**MKK4, Mitogen-activated protein kinase kinase 4 in Arabidopsis thaliana [O80397]**

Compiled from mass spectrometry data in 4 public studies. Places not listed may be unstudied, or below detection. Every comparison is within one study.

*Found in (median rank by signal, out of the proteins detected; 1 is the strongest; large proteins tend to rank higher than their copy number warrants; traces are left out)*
- embryo — no. 520 of 1900 (1 study)
- whole plant — no. 3200 of 10000 (1 study)
- cell suspension culture — no. 2500 of 4800 (1 study)

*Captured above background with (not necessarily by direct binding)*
- anti-GFP pull-downs from leaves of adult Arabidopsis thaliana plants inoculated with Pseudomonas syringae pv. tomato DC3000 hrcC- | YFP-RH3 pull-down vs untransformed control, Pst DC3000 hrcC- inoculated | 5.6-fold (n=3)
- anti-GFP pull-downs from leaves of adult Arabidopsis thaliana plants inoculated with Pseudomonas syringae pv. tomato DC3000 (HopZ1a) | YFP-RH3 pull-down vs untransformed control, Pst DC3000 (HopZ1a) inoculated | 6.2-fold (n=3)